Mesocricetus auratus Histone H1.0 (LOC101827473)

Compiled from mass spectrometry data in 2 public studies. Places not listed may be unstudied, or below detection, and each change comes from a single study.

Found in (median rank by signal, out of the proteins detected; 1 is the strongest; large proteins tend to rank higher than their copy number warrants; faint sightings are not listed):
inferior colliculus; #600 of 5000 (1 study)
BHK-21 cells; #1100 of 7000 (1 study)

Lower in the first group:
4 °C cold exposure vs 37 °C, in hamster BHK-21 fibroblast cells: 2-fold (n=4)